## 12,13-DiHODE

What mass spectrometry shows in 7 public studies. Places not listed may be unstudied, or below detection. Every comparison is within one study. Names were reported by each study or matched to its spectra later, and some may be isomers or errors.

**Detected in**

blood plasma (Homo sapiens) — 3 studies
corpus luteum (Bos taurus) — 1 study
blood plasma (Mus musculus) — 1 study
liver (Mus musculus) — 1 study
blood plasma (Ovis aries) — 1 study
adipose tissue (Ovis aries) — 1 study

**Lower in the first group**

coconut oil high-fat diet vs chow diet, in blood plasma of male C57BL/6N mice fed for 24 weeks: 6.1× (n=4)
tx-j Atp7b mutant (Wilson disease model) vs C3H control, in liver of 16-week-old C3H mice: 1.9× (n=12)